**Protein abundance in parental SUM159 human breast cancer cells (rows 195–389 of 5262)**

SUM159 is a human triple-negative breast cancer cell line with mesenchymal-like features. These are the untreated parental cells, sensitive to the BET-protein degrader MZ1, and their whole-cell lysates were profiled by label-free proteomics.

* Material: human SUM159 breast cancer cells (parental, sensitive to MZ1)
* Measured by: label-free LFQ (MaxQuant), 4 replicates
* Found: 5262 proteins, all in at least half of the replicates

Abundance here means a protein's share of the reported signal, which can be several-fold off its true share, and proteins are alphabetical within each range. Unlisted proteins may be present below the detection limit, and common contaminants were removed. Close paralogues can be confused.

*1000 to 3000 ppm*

| symbol | protein name |
| --- | --- |
| ATIC | Bifunctional purine biosynthesis protein ATIC |
| COL6A3 | Collagen alpha-3(VI) chain |
| HMGB1/HMGB1P1 | High mobility group protein B1 |
| HYOU1 | Hypoxia up-regulated protein 1 |
| MYOF | Myoferlin |
| PEBP1 | Phosphatidylethanolamine-binding protein 1 |
| PTBP1 | Polypyrimidine tract-binding protein 1 |
| RPL17 | Large ribosomal subunit protein uL22 |
| RPL21 | Large ribosomal subunit protein eL21 |
| RPL22 | Large ribosomal subunit protein eL22 |
| RPS14 | Small ribosomal subunit protein uS11 |
| TMSB4X | Thymosin beta-4 |

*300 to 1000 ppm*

| gene name | protein name |
| --- | --- |
| AARS1 | Alanine--tRNA ligase, cytoplasmic |
| ABCE1 | ATP-binding cassette sub-family E member 1 |
| ACTR2 | Actin-related protein 2 |
| ACTR3 | Actin-related protein 3 |
| ALDH18A1 | Delta-1-pyrroline-5-carboxylate synthase |
| ANPEP | Aminopeptidase N |
| ARF1/ARF3 | ADP-ribosylation factor 1 |
| ARPC2 | Actin-related protein 2/3 complex subunit 2 |
| ARPC4 | Actin-related protein 2/3 complex subunit 4 |
| ATP1A1 | Sodium/potassium-transporting ATPase subunit alpha-1 |
| ATP2A2 | Sarcoplasmic/endoplasmic reticulum calcium ATPase 2 |
| ATP5PO | ATP synthase peripheral stalk subunit OSCP, mitochondrial |
| CAD | Multifunctional protein CAD |
| CAND1 | Cullin-associated NEDD8-dissociated protein 1 |
| CAPZB | F-actin-capping protein subunit beta |
| CAVIN1 | Caveolae-associated protein 1 |
| CBR1 | Carbonyl reductase [NADPH] 1 |
| CD44 | CD44 antigen |
| COPB1 | Coatomer subunit beta |
| COPB2 | Coatomer subunit beta' |
| COPG1 | Coatomer subunit gamma-1 |
| COTL1 | Coactosin-like protein |
| CS | Citrate synthase, mitochondrial |
| CTSD | Cathepsin D |
| CYB5R3 | NADH-cytochrome b5 reductase 3 |
| DARS1 | Aspartate--tRNA ligase, cytoplasmic |
| DBI | Acyl-CoA-binding protein |
| DDB1 | DNA damage-binding protein 1 |
| DDOST | Dolichyl-diphosphooligosaccharide--protein glycosyltransferase 48 kDa subunit |
| DDX1 | ATP-dependent RNA helicase DDX1 |
| DDX5 | Probable ATP-dependent RNA helicase DDX5 |
| DPYSL2 | Dihydropyrimidinase-related protein 2 |
| EEA1 | Early endosome antigen 1 |
| EIF2S1 | Eukaryotic translation initiation factor 2 subunit 1 |
| EIF3A | Eukaryotic translation initiation factor 3 subunit A |
| EIF3B | Eukaryotic translation initiation factor 3 subunit B |
| EIF3C/EIF3CL | Eukaryotic translation initiation factor 3 subunit C |
| EIF3L | Eukaryotic translation initiation factor 3 subunit L |
| EIF4A3 | Eukaryotic initiation factor 4A-III |
| EIF4G1 | Eukaryotic translation initiation factor 4 gamma 1 |
| ESD | S-formylglutathione hydrolase |
| ESYT1 | Extended synaptotagmin-1 |
| EZR | Ezrin |
| FARSB | Phenylalanine--tRNA ligase beta subunit |
| FH | Fumarate hydratase, mitochondrial |
| FKBP4 | Peptidyl-prolyl cis-trans isomerase FKBP4 |
| FN1 | Fibronectin |
| GARS1 | Glycine--tRNA ligase |
| GART | Trifunctional purine biosynthetic protein adenosine-3 |
| GCN1 | Stalled ribosome sensor GCN1 |
| GLUD1/GLUD2 | Glutamate dehydrogenase 1, mitochondrial |
| GMPS | GMP synthase [glutamine-hydrolyzing] |
| GOT2 | Aspartate aminotransferase, mitochondrial |
| HADHA | Trifunctional enzyme subunit alpha, mitochondrial |
| HDGF | Hepatoma-derived growth factor |
| HDLBP | Vigilin |
| HK1 | Hexokinase-1 |
| HMGCS1 | Hydroxymethylglutaryl-CoA synthase, cytoplasmic |
| HNRNPA3 | Heterogeneous nuclear ribonucleoprotein A3 |
| HNRNPL | Heterogeneous nuclear ribonucleoprotein L |
| HNRNPR | Heterogeneous nuclear ribonucleoprotein R |
| HSPA1B/HSPA1A | Heat shock 70 kDa protein 1B |
| HSPA4 | Heat shock 70 kDa protein 4 |
| IARS1 | Isoleucine--tRNA ligase, cytoplasmic |
| ILF2 | Interleukin enhancer-binding factor 2 |
| IPO7 | Importin-7 |
| ITGB1 | Integrin beta-1 |
| KARS1 | Lysine--tRNA ligase |
| KHSRP | Far upstream element-binding protein 2 |
| KIF5B | Kinesin-1 heavy chain |
| KPNB1 | Importin subunit beta-1 |
| KYNU | Kynureninase |
| LARS1 | Leucine--tRNA ligase, cytoplasmic |
| LMNB1 | Lamin-B1 |
| LMNB2 | Lamin-B2 |
| LTA4H | Leukotriene A-4 hydrolase |
| MAP1B | Microtubule-associated protein 1B |
| MDH1 | Malate dehydrogenase, cytoplasmic |
| MIF | Macrophage migration inhibitory factor |
| MOGS | Mannosyl-oligosaccharide glucosidase |
| MYO1B | Unconventional myosin-Ib |
| NACA | Nascent polypeptide-associated complex subunit alpha |
| NAP1L1 | Nucleosome assembly protein 1-like 1 |
| NME1 | Nucleoside diphosphate kinase A |
| NNMT | Nicotinamide N-methyltransferase |
| NONO | Non-POU domain-containing octamer-binding protein |
| NPEPPS | Puromycin-sensitive aminopeptidase |
| NUMA1 | Nuclear mitotic apparatus protein 1 |
| OAT | Ornithine aminotransferase, mitochondrial |
| PAGE5 | P antigen family member 5 |
| PARP1 | Poly [ADP-ribose] polymerase 1 |
| PCBP1 | Poly(rC)-binding protein 1 |
| PDCD6IP | Programmed cell death 6-interacting protein |
| PDLIM1 | PDZ and LIM domain protein 1 |
| PLIN3 | Perilipin-3 |
| PLS3 | Plastin-3 |
| PPP2R1A | Serine/threonine-protein phosphatase 2A 65 kDa regulatory subunit A alpha isoform |
| PRDX3 | Thioredoxin-dependent peroxide reductase, mitochondrial |
| PRDX4 | Peroxiredoxin-4 |
| PRDX5 | Peroxiredoxin-5, mitochondrial |
| PRKCSH | Glucosidase 2 subunit beta |
| PRMT1 | Protein arginine N-methyltransferase 1 |
| PRPF8 | Pre-mRNA-processing-splicing factor 8 |
| PSMA1 | Proteasome subunit alpha type-1 |
| PSMA4 | Proteasome subunit alpha type-4 |
| PSMA5 | Proteasome subunit alpha type-5 |
| PSMA6 | Proteasome subunit alpha type-6 |
| PSMC1 | 26S proteasome regulatory subunit 4 |
| PSMC2 | 26S proteasome regulatory subunit 7 |
| PSMD11 | 26S proteasome non-ATPase regulatory subunit 11 |
| PSMD13 | 26S proteasome non-ATPase regulatory subunit 13 |
| PSMD2 | 26S proteasome non-ATPase regulatory subunit 2 |
| PSMD3 | 26S proteasome non-ATPase regulatory subunit 3 |
| PTGES3 | Prostaglandin E synthase 3 |
| PYGB | Glycogen phosphorylase, brain form |
| QARS1 | Glutamine--tRNA ligase |
| RAB6A/RAB6B | Ras-related protein Rab-6A |
| RAB7A | Ras-related protein Rab-7a |
| RARS1 | Arginine--tRNA ligase, cytoplasmic |
| RCN1 | Reticulocalbin-1 |
| RPL11 | Large ribosomal subunit protein uL5 |
| RPL13A | Large ribosomal subunit protein uL13 |
| RPL14 | Large ribosomal subunit protein eL14 |
| RPL15 | Large ribosomal subunit protein eL15 |
| RPL19 | Large ribosomal subunit protein eL19 |
| RPL23 | Large ribosomal subunit protein uL14 |
| RPL24 | Large ribosomal subunit protein eL24 |
| RPL26L1/RPL26 | Ribosomal protein uL24-like |
| RPL27A | Large ribosomal subunit protein uL15 |
| RPL30 | Large ribosomal subunit protein eL30 |
| RPL31 | Large ribosomal subunit protein eL31 |
| RPL34 | Large ribosomal subunit protein eL34 |
| RPL35 | Large ribosomal subunit protein uL29 |
| RPL35A | Large ribosomal subunit protein eL33 |
| RPL9 | Large ribosomal subunit protein uL6 |
| RPN2 | Dolichyl-diphosphooligosaccharide--protein glycosyltransferase subunit 2 |
| RPS12 | Small ribosomal subunit protein eS12 |
| RPS15A | Small ribosomal subunit protein uS8 |
| RPS20 | Small ribosomal subunit protein uS10 |
| RPS23 | Small ribosomal subunit protein uS12 |
| RPS26/RPS26P11 | Small ribosomal subunit protein eS26 |
| RPS28 | Small ribosomal subunit protein eS28 |
| RPS5 | Small ribosomal subunit protein uS7 |
| RPS6 | Small ribosomal subunit protein eS6 |
| RRBP1 | Ribosome-binding protein 1 |
| RTCB | RNA-splicing ligase RtcB homolog |
| RUVBL1 | RuvB-like 1 |
| RUVBL2 | RuvB-like 2 |
| SEPTIN2 | Septin-2 |
| SEPTIN9 | Septin-9 |
| SET | Protein SET |
| SF3B1 | Splicing factor 3B subunit 1 |
| SF3B3 | Splicing factor 3B subunit 3 |
| SFN | 14-3-3 protein sigma |
| SLC25A3 | Solute carrier family 25 member 3 |
| SLC25A5 | ADP/ATP translocase 2 |
| SNRNP200 | U5 small nuclear ribonucleoprotein 200 kDa helicase |
| SNRPD1 | Small nuclear ribonucleoprotein Sm D1 |
| SOD1 | Superoxide dismutase [Cu-Zn] |
| SRP72 | Signal recognition particle subunit SRP72 |
| SRSF1 | Serine/arginine-rich splicing factor 1 |
| SRSF3 | Serine/arginine-rich splicing factor 3 |
| SSB | Lupus La protein |
| ST13/ST13P5/ST13P4 | Hsc70-interacting protein |
| STRAP | Serine-threonine kinase receptor-associated protein |
| SUB1 | Activated RNA polymerase II transcriptional coactivator p15 |
| SUPT16H | FACT complex subunit SPT16 |
| SYNCRIP | Heterogeneous nuclear ribonucleoprotein Q |
| TALDO1 | Transaldolase |
| TRIM28 | Transcription intermediary factor 1-beta |
| TRIM4 | E3 ubiquitin-protein ligase TRIM4 |
| TUBA4A | Tubulin alpha-4A chain |
| TUBB4B | Tubulin beta-4B chain |
| TUFM | Elongation factor Tu, mitochondrial |
| TXNDC5 | Thioredoxin domain-containing protein 5 |
| TXNRD1 | Thioredoxin reductase 1, cytoplasmic |
| UGDH | UDP-glucose 6-dehydrogenase |
| VARS1 | Valine--tRNA ligase |
| XPO1 | Exportin-1 |
| YARS1 | Tyrosine--tRNA ligase, cytoplasmic |
| YWHAB | 14-3-3 protein beta/alpha |
| YWHAG | 14-3-3 protein gamma |
| YWHAQ | 14-3-3 protein theta |